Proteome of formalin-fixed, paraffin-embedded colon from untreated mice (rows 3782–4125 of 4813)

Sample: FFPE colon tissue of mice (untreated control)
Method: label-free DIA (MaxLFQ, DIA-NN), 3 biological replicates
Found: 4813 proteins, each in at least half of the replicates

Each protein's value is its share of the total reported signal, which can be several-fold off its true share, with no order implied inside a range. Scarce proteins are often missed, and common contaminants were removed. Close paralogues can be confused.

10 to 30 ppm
gene,accession,protein_name
Abcb7,Q61102,"Iron-sulfur clusters transporter ABCB7, mitochondrial"
Abcd4,O89016,Lysosomal cobalamin transporter ABCD4
Ablim2,Q8BL65,Actin-binding LIM protein 2
Acbd5,Q5XG73,Acyl-CoA-binding domain-containing protein 5
Adh7,Q64437,All-trans-retinol dehydrogenase [NAD(+)] ADH7
Afg1l,Q3V384,AFG1-like ATPase
Agk,Q9ESW4,"Acylglycerol kinase, mitochondrial"
Ahctf1,Q8CJF7,Protein ELYS
Amacr,O09174,Alpha-methylacyl-CoA racemase
Ankhd1,E9PUR0,Ankyrin repeat and KH domain-containing 1
Ankrd13a,Q80UP5,Ankyrin repeat domain-containing protein 13A
Ankrd28,Q505D1,Serine/threonine-protein phosphatase 6 regulatory ankyrin repeat subunit A
Arap1,Q4LDD4,"Arf-GAP with Rho-GAP domain, ANK repeat and PH domain-containing protein 1"
Arhgap12,Q8C0D4,Rho GTPase-activating protein 12
Arhgap18,Q8K0Q5,Rho GTPase-activating protein 18
Arhgap35,Q91YM2,Rho GTPase-activating protein 35
Arhgef10l,A2AWP8,Rho guanine nucleotide exchange factor 10-like protein
Arhgef11,Q68FM7,Rho guanine nucleotide exchange factor (GEF) 11
Arhgef5,E9Q7D5,Rho guanine nucleotide exchange factor 5
Arih1,Q9Z1K5,E3 ubiquitin-protein ligase ARIH1
Arrdc1,Q99KN1,Arrestin domain-containing protein 1
Atxn10,P28658,Ataxin-10
Aven,Q9D9K3,Cell death regulator Aven
Bag5,Q8CI32,BAG family molecular chaperone regulator 5
Bak1,O08734,Bcl-2 homologous antagonist/killer
Baz2a,Q91YE5,Bromodomain adjacent to zinc finger domain protein 2A
Bcl7c,O08664,B-cell CLL/lymphoma 7 protein family member C
Bicd2,Q921C5,Protein bicaudal D homolog 2
Bsdc1,Q80Y55,BSD domain-containing protein 1
Cab39l,Q9DB16,Calcium-binding protein 39-like
Cacna1s,Q02789,Voltage-dependent L-type calcium channel subunit alpha-1S
Cadps,Q80TJ1,Calcium-dependent secretion activator 1
Capn7,Q9R1S8,Calpain-7
Ccl21a/Ccl21b/Ccl21c,P84444,C-C motif chemokine 21a
Cd109,Q8R422,CD109 antigen
Cdc16,Q8R349,Cell division cycle protein 16 homolog
Cdc23,Q8BGZ4,Cell division cycle protein 23 homolog
Cep170b,Q80U49,Centrosomal protein of 170 kDa protein B
Cfd,P03953,Complement factor D
Ciao1,Q99KN2,Probable cytosolic iron-sulfur protein assembly protein CIAO1
Cic,Q924A2,Protein capicua homolog
Clcc1,Q99LI2,Chloride channel CLIC-like protein 1
Cst6,Q9D1B1,Cystatin
Ctcf,Q61164,Transcriptional repressor CTCF
Ctse,P70269,Cathepsin E
Ctu2,Q3U308,Cytoplasmic tRNA 2-thiolation protein 2
Cul4b,A2A432,Cullin-4B
Cwc27,Q3TKY6,Spliceosome-associated protein CWC27 homolog
Cyp2c65,Q148B1,"Cytochrome P450, family 2, subfamily c, polypeptide 65"
Daam1,Q8BPM0,Disheveled-associated activator of morphogenesis 1
Dbn1,Q9QXS6,Drebrin
Dcaf8,Q8N7N5,DDB1- and CUL4-associated factor 8
Ddx20,Q9JJY4,Probable ATP-dependent RNA helicase DDX20
Ddx41,Q91VN6,Probable ATP-dependent RNA helicase DDX41
Ddx54,Q8K4L0,ATP-dependent RNA helicase DDX54
Defa20,Q45VN2,Alpha-defensin 20
Dgkz,Q80UP3,Diacylglycerol kinase zeta
Dhrs7c,Q8CHS7,Dehydrogenase/reductase SDR family member 7C
Dhx37,Q6NZL1,DEAH (Asp-Glu-Ala-His) box polypeptide 37
Dhx8,A2A4P0,ATP-dependent RNA helicase DHX8
Diaph2,O70566,Protein diaphanous homolog 2
Dip2b,Q3UH60,Disco-interacting protein 2 homolog B
Dmpk,P54265,Myotonin-protein kinase
Dnaaf5,B9EJR8,Dynein axonemal assembly factor 5
Dnm1,P39053,Dynamin-1
Dock6,Q8VDR9,Dedicator of cytokinesis protein 6
Ebna1bp2,Q9D903,Probable rRNA-processing protein EBP2
Eif2s3y,Q9Z0N2,"Eukaryotic translation initiation factor 2 subunit 3, Y-linked"
Epm2aip1,Q8VEH5,EPM2A-interacting protein 1
Esam,Q925F2,Endothelial cell-selective adhesion molecule
Exosc10,P56960,Exosome complex component 10
F2,P19221,Prothrombin
Fahd2a,Q3TC72,"Oxaloacetate tautomerase Fahd2a, mitochondrial"
Fam83g,Q5SWY7,Protein FAM83G
Fam84b,D3YXJ5,"Family with sequence similarity 84, member B"
Fam98a,Q3TJZ6,Protein FAM98A
Fblim1,Q71FD7,Filamin-binding LIM protein 1
Fbxw11,Q5SRY7,F-box/WD repeat-containing protein 11
Fdx1,P46656,"Adrenodoxin, mitochondrial"
Fermt3,Q8K1B8,Fermitin family homolog 3
Fhit,O89106,Bis(5'-adenosyl)-triphosphatase
Fkbp5,Q64378,Peptidyl-prolyl cis-trans isomerase FKBP5
Fmo1,P50285,Flavin-containing monooxygenase 1
Fmr1,P35922,Fragile X messenger ribonucleoprotein 1
Fnbp1,Q80TY0,Formin-binding protein 1
Fnbp1l,Q8K012,Formin-binding protein 1-like
Frmd8,Q3UFK8,FERM domain-containing protein 8
Fryl,F8VQ05,FRY-like transcription coactivator
Fto,Q8BGW1,Alpha-ketoglutarate-dependent dioxygenase FTO
Fzd7,Q61090,Frizzled-7
Ggps1,Q9WTN0,Geranylgeranyl pyrophosphate synthase
Gripap1,Q8VD04,GRIP1-associated protein 1
Grsf1,Q8C5Q4,G-rich sequence factor 1
Gucy2c,Q3UWA6,Guanylyl cyclase C
Hdac1,O09106,Histone deacetylase 1
Heatr5b,Q8C547,HEAT repeat-containing protein 5B
Hira,Q61666,Protein HIRA
Hpd,P49429,4-hydroxyphenylpyruvate dioxygenase
Hspb3,Q9QZ57,Heat shock protein beta-3
Htt,P42859,Huntingtin
Ier3ip1,Q9CR20,Immediate early response 3-interacting protein 1
Ilvbl,Q8BU33,2-hydroxyacyl-CoA lyase 2
Inpp1,P49442,Inositol polyphosphate 1-phosphatase
Inppl1,Q6P549,"Phosphatidylinositol 3,4,5-trisphosphate 5-phosphatase 2"
Ints7,Q7TQK1,Integrator complex subunit 7
Isca2,Q9DCB8,"Iron-sulfur cluster assembly 2 homolog, mitochondrial"
Itga4,Q00651,Integrin alpha-4
Itgam,P05555,Integrin alpha-M
Itih3,Q61704,Inter-alpha-trypsin inhibitor heavy chain H3
Itih4,A6X935,"Inter alpha-trypsin inhibitor, heavy chain 4"
Kbtbd11,Q8BNW9,Kelch repeat and BTB domain-containing protein 11
Kdm3b,Q6ZPY7,Lysine-specific demethylase 3B
Kiaa0319l,Q8K135,Dyslexia-associated protein KIAA0319-like protein
Lamtor2,Q9JHS3,Ragulator complex protein LAMTOR2
Lamtor3,O88653,Ragulator complex protein LAMTOR3
Lmcd1,Q8VEE1,LIM and cysteine-rich domains protein 1
Lmf2,Q8C3X8,Lipase maturation factor 2
Lrrc8a,Q80WG5,Volume-regulated anion channel subunit LRRC8A
Mad2l1,Q9Z1B5,Mitotic spindle assembly checkpoint protein MAD2A
Map3k20,Q9ESL4,Mitogen-activated protein kinase kinase kinase 20
Mep1b,Q61847,Meprin A subunit beta
Mettl9,Q9EPL4,Protein-L-histidine N-pros-methyltransferase
Micall2,Q3TN34,MICAL-like protein 2
Mink1,Q9JM52,Misshapen-like kinase 1
Mipep,A6H611,Mitochondrial intermediate peptidase
Mlf1,Q9QWV4,Myeloid leukemia factor 1
Mob4,Q6PEB6,MOB-like protein phocein
Mocs1,Q5RKZ7,Molybdenum cofactor biosynthesis protein 1
Mospd2,Q9CWP6,Motile sperm domain-containing protein 2
Mpp7,Q8BVD5,MAGUK p55 subfamily member 7
Mre11,Q61216,Double-strand break repair protein MRE11
Mrfap1,Q9CQL7,MORF4 family-associated protein 1
Mrpl23,O35972,Large ribosomal subunit protein uL23m
Mrpl50,Q8VDT9,Large ribosomal subunit protein mL50
Msh6,P54276,DNA mismatch repair protein Msh6
Mtfr1l,Q9CWE0,Mitochondrial fission regulator 1-like
Myo1g,Q5SUA5,Unconventional myosin-Ig
Myorg,Q69ZQ1,Myogenesis-regulating glycosidase
Myzap,Q3UIJ9,Myocardial zonula adherens protein
Nadk,P58058,NAD kinase
Nbas,E9Q411,Neuroblastoma-amplified sequence
Nbeal1,E9PYP2,Neurobeachin-like 1
Ncbp2,Q9CQ49,Nuclear cap-binding protein subunit 2
Nectin3,Q9JLB9,Nectin-3
Nelfa,Q8BG30,Negative elongation factor A
Nelfe,P19426,Negative elongation factor E
Ngb,Q9ER97,Neuroglobin
Nipbl,Q6KCD5,Nipped-B-like protein
Nr3c1,P06537,Glucocorticoid receptor
Nras,P08556,GTPase NRas
Nudcd1,Q6PIP5,NudC domain-containing protein 1
Nudt16l1,Q8VHN8,Tudor-interacting repair regulator protein
Nup43,P59235,Nucleoporin Nup43
Oasl1,Q8VI94,2'-5'-oligoadenylate synthase-like protein 1
Pcdh7,A0A0A6YY83,Protocadherin 7
Pdgfrb,P05622,Platelet-derived growth factor receptor beta
Pdzd8,B9EJ80,PDZ domain-containing protein 8
Pes1,Q9EQ61,Pescadillo homolog
Phactr4,Q501J7,Phosphatase and actin regulator 4
Pick1,Q62083,PRKCA-binding protein
Pithd1,Q8BWR2,PITH domain-containing protein 1
Plxna1,P70206,Plexin-A1
Pnpla6,Q3TRM4,Patatin-like phospholipase domain-containing protein 6
Poldip2,Q91VA6,Polymerase delta-interacting protein 2
Polr2i,P60898,DNA-directed RNA polymerase II subunit RPB9
Ppfibp1,Q8C8U0,Liprin-beta-1
Ppp1r8,Q8R3G1,Nuclear inhibitor of protein phosphatase 1
Ppp2r5e,Q61151,Serine/threonine-protein phosphatase 2A 56 kDa regulatory subunit epsilon isoform
Ptbp2,Q91Z31,Polypyrimidine tract-binding protein 2
Ptk2b,Q9QVP9,Protein-tyrosine kinase 2-beta
Ptpn3,A2ALK8,Tyrosine-protein phosphatase non-receptor type 3
Pts,Q9R1Z7,6-pyruvoyl tetrahydrobiopterin synthase
Q3TQI7,Q3TQI7,Splicing factor C9orf78 homolog
Rab43,Q8CG50,Ras-related protein Rab-43
Rab9a,Q9R0M6,Ras-related protein Rab-9A
Rabgef1,Q9JM13,Rab5 GDP/GTP exchange factor
Rae1,Q8C570,mRNA export factor
Raf1,Q99N57,RAF proto-oncogene serine/threonine-protein kinase
Rai14,Q9EP71,Ankycorbin
Rasa3,Q60790,Ras GTPase-activating protein 3
Rasa4,Q6PFQ7,Ras GTPase-activating protein 4
Rbfox2,Q8BP71,RNA binding protein fox-1 homolog 2
Reps1,O54916,RalBP1-associated Eps domain-containing protein 1
Retsat,Q64FW2,"All-trans-retinol 13,14-reductase"
Rhot2,Q8JZN7,Mitochondrial Rho GTPase 2
Rmnd5a,Q80YQ8,E3 ubiquitin-protein ligase RMND5A
Rnaseh2c,Q9CQ18,Ribonuclease H2 subunit C
Rpa3,Q9CQ71,Replication protein A 14 kDa subunit
Rps6kb2,Q9Z1M4,Ribosomal protein S6 kinase beta-2
Samd4a,Q8CBY1,Protein Smaug homolog 1
Sap30bp,Q02614,SAP30-binding protein
Sco2,Q8VCL2,"Protein SCO2 homolog, mitochondrial"
Scyl2,Q8CFE4,SCY1-like protein 2
Seh1l,Q8R2U0,Nucleoporin SEH1
Serpina3n,Q91WP6,Serine protease inhibitor A3N
Serpinf1,P97298,Pigment epithelium-derived factor
Sgcg,P82348,Gamma-sarcoglycan
Sgpp1,Q9JI99,Sphingosine-1-phosphate phosphatase 1
Sh2b1,Q91ZM2,SH2B adapter protein 1
Siglec1,Q62230,Sialoadhesin
Sipa1l3,G3X9J0,Signal-induced proliferation-associated 1-like protein 3
Slc4a1,P04919,Band 3 anion transport protein
Smc4,Q8CG47,Structural maintenance of chromosomes protein 4
Snrpe,P62305,Small nuclear ribonucleoprotein E
Sparcl1,P70663,SPARC-like protein 1
Spta1,P08032,"Spectrin alpha chain, erythrocytic 1"
Sptb,P15508,"Spectrin beta chain, erythrocytic"
Srek1,Q8BZX4,Splicing regulatory glutamine/lysine-rich protein 1
Stac3,Q8BZ71,SH3 and cysteine-rich domain-containing protein 3
Stag1,Q9D3E6,Cohesin subunit SA-1
Stim2,P83093,Stromal interaction molecule 2
Stn1,Q8K2X3,CST complex subunit STN1
Stx5,Q8K1E0,Syntaxin-5
Stx6,Q9JKK1,Syntaxin-6
Suox,Q8R086,"Sulfite oxidase, mitochondrial"
Supv3l1,Q80YD1,"ATP-dependent RNA helicase SUPV3L1, mitochondrial"
Surf4,Q64310,Surfeit locus protein 4
Surf6,P70279,Surfeit locus protein 6
Tbk1,Q9WUN2,Serine/threonine-protein kinase TBK1
Tfeb,Q9R210,Transcription factor EB
Thoc3,Q8VE80,THO complex subunit 3
Timm29,Q8BGX2,Mitochondrial import inner membrane translocase subunit Tim29
Timm8a1,Q9WVA2,Mitochondrial import inner membrane translocase subunit Tim8 A
Tmem236,A2ARJ3,Transmembrane protein 236
Tmem87a,Q8BXN9,Transmembrane protein 87A
Tomm40,Q9QYA2,Mitochondrial import receptor subunit TOM40 homolog
Trappc11,B2RXC1,Trafficking protein particle complex subunit 11
Trim14,Q8BVW3,Tripartite motif-containing protein 14
Trim3,Q9R1R2,Tripartite motif-containing protein 3
Trmt2a,Q8BNV1,tRNA (uracil-5-)-methyltransferase homolog A
Tsc22d4,Q9EQN3,TSC22 domain family protein 4
Tsnax,Q9QZE7,Translin-associated protein X
Ttc9c,Q810A3,Tetratricopeptide repeat protein 9C
Tubgcp2,Q921G8,Gamma-tubulin complex component 2
Ubr3,Q5U430,E3 ubiquitin-protein ligase UBR3
Urah,Q9CRB3,5-hydroxyisourate hydrolase
Usp24,B1AY13,Ubiquitin carboxyl-terminal hydrolase 24
Vcpip1,Q8CDG3,Deubiquitinating protein VCPIP1
Vps33b,P59016,Vacuolar protein sorting-associated protein 33B
Vps50,Q8CI71,Syndetin
Vti1a,O89116,Vesicle transport through interaction with t-SNAREs homolog 1A
Wdr36,Q3TAQ9,WD repeat domain 36
Wdr7,Q920I9,WD repeat-containing protein 7
Xpo4,Q9ESJ0,Exportin-4
Yars2,Q8BYL4,"Tyrosine--tRNA ligase, mitochondrial"
Yeats4,Q9CR11,YEATS domain-containing protein 4
Yme1l1,O88967,ATP-dependent zinc metalloprotease YME1L1
Zc3h11a,Q6NZF1,Zinc finger CCCH domain-containing protein 11A
Zfyve19,Q9DAZ9,Abscission/NoCut checkpoint regulator
Znf592,Q8BHZ4,Zinc finger protein 592
Znf638,Q61464,Zinc finger protein 638

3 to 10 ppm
gene,accession,description
Arid1b,E9Q4N7,AT-rich interactive domain-containing protein 1B
Atg16l1,Q8C0J2,Autophagy-related protein 16-1
Atg3,Q9CPX6,Ubiquitin-like-conjugating enzyme ATG3
Bid,P70444,BH3-interacting domain death agonist
Bop1,P97452,Ribosome biogenesis protein BOP1
Cdc40,Q9DC48,Pre-mRNA-processing factor 17
Cdc42bpg,Q80UW5,Serine/threonine-protein kinase MRCK gamma
Cela1,Q91X79,Chymotrypsin-like elastase family member 1
Ces1c,P23953,Carboxylesterase 1C
Clec10a,P49300,C-type lectin domain family 10 member A
Cnot9,Q9JKY0,CCR4-NOT transcription complex subunit 9
Col4a6,B1AVK5,"Collagen, type IV, alpha 6"
Coq3,Q8BMS4,"Ubiquinone biosynthesis O-methyltransferase, mitochondrial"
Crlf3,Q9Z2L7,Cytokine receptor-like factor 3
Dap3,Q9ER88,Small ribosomal subunit protein mS29
Dclk1,Q9JLM8,Serine/threonine-protein kinase DCLK1
Derpc,P0CG14,Decreased expression in renal and prostate cancer protein
Dhx32,Q8BZS9,Putative pre-mRNA-splicing factor ATP-dependent RNA helicase DHX32
Dmac2l,Q9CRA7,"ATP synthase subunit s, mitochondrial"
Dvl3,Q61062,Segment polarity protein dishevelled homolog DVL-3
Efr3a,Q8BG67,Protein EFR3 homolog A
Elapor1,A2AFS3,Endosome/lysosome-associated apoptosis and autophagy regulator 1
Epb41,P48193,Protein 4.1
Fam136a,Q9CR98,Protein FAM136A
Fam91a1,Q3UVG3,Protein FAM91A1
Fbxo4,Q8CHQ0,F-box only protein 4
Fbxo42,Q6PDJ6,F-box only protein 42
Fgd4,Q91ZT5,"FYVE, RhoGEF and PH domain-containing protein 4"
Golga1,Q9CW79,Golgin subfamily A member 1
Grwd1,Q810D6,Glutamate-rich WD repeat-containing protein 1
Gtf2h2,Q9JIB4,General transcription factor IIH subunit 2
Gtf3c4,Q8BMQ2,General transcription factor 3C polypeptide 4
Gtpbp3,Q923K4,"5-taurinomethyluridine-[tRNA] synthase subunit GTPB3, mitochondrial"
Htatsf1,Q8BGC0,17S U2 SnRNP complex component HTATSF1
Insr,P15208,Insulin receptor
Kdm1a,Q6ZQ88,Lysine-specific histone demethylase 1A
Kyat1,Q8BTY1,Kynurenine--oxoglutarate transaminase 1
Magi1,Q6RHR9,"Membrane-associated guanylate kinase, WW and PDZ domain-containing protein 1"
Mrpl10,Q3TBW2,Large ribosomal subunit protein uL10m
Mrpl55,Q9CZ83,Large ribosomal subunit protein mL55
Mrps10,Q80ZK0,Small ribosomal subunit protein uS10m
Mrps18b,Q99N84,Small ribosomal subunit protein mS40
Neu2,Q9JMH3,Sialidase-2
Nle1,Q8VEJ4,Notchless protein homolog 1
Nme7,Q9QXL8,Nucleoside diphosphate kinase homolog 7
Nrap,Q80XB4,Nebulin-related-anchoring protein
Nrf1,Q9WU00,Nuclear respiratory factor 1
Pard3b,Q9CSB4,Partitioning defective 3 homolog B
Paxbp1,P58501,PAX3- and PAX7-binding protein 1
Pcf11,G3X9Z4,Pre-mRNA cleavage complex 2 protein Pcf11
Pcif1,P59114,mRNA (2'-O-methyladenosine-N(6)-)-methyltransferase
Pcnt,P48725,Pericentrin
Phf3,B2RQG2,PHD finger protein 3
Plxdc2,Q9DC11,Plexin domain-containing protein 2
Ppp2r5c,Q60996,Serine/threonine-protein phosphatase 2A 56 kDa regulatory subunit gamma isoform
Prkag2,Q91WG5,5'-AMP-activated protein kinase subunit gamma-2
Ptges,Q9JM51,Prostaglandin E synthase
Q8VE95,Q8VE95,UPF0598 protein C8orf82 homolog
Rab11fip1,Q9D620,Rab11 family-interacting protein 1
Rabgap1,A2AWA9,Rab GTPase-activating protein 1
Rasa1,E9PYG6,RAS p21 protein activator 1
Rbp4,Q00724,Retinol-binding protein 4
Rpl7l1,Q9D8M4,Large ribosomal subunit protein uL30-like 1
Rps6kb1,Q8BSK8,Ribosomal protein S6 kinase beta-1
Rrs1,Q9CYH6,Ribosome biogenesis regulatory protein homolog
Rtn1,Q8K0T0,Reticulon-1
Sap130,Q8BIH0,Histone deacetylase complex subunit SAP130
Sardh,Q99LB7,"Sarcosine dehydrogenase, mitochondrial"
Sephs2,P97364,"Selenide, water dikinase 2"
Serpinf2,Q61247,Alpha-2-antiplasmin
Slain2,Q8CI08,SLAIN motif-containing protein 2
Smug1,Q6P5C5,Single-strand selective monofunctional uracil DNA glycosylase
Sos1,Q62245,Son of sevenless homolog 1
Srp9,P49962,Signal recognition particle 9 kDa protein
Strn3,Q9ERG2,Striatin-3
Tbck,Q8BM85,TBC domain-containing protein kinase-like protein
Tceal5,Q8CCT4,Transcription elongation factor A protein-like 5
Thap11,Q9JJD0,THAP domain-containing protein 11
Tmem238,A9JSM3,Transmembrane protein 238
Tnfaip8,Q921Z5,Tumor necrosis factor alpha-induced protein 8
Tox/Tox3/Tox4,Q66JW3,Thymocyte selection-associated high mobility group box protein TOX
Trmt5,Q9D0C4,tRNA (guanine(37)-N(1))-methyltransferase
Trmu,Q9DAT5,Mitochondrial tRNA-specific 2-thiouridylase 1
Ttc4,Q8R3H9,Tetratricopeptide repeat protein 4
Tyms,P07607,Thymidylate synthase
Uqcc3,Q8K2T4,Ubiquinol-cytochrome-c reductase complex assembly factor 3
Uros,P51163,Uroporphyrinogen-III synthase
Usp19,Q3UJD6,Ubiquitin carboxyl-terminal hydrolase 19
Vgf,Q0VGU4,Neurosecretory protein VGF
Vps13d,B1ART2,Vacuolar protein sorting 13D
Wapl,Q65Z40,Wings apart-like protein homolog
Wtap,Q9ER69,Pre-mRNA-splicing regulator WTAP
Zc3hc1,Q80YV2,Zinc finger C3HC-type protein 1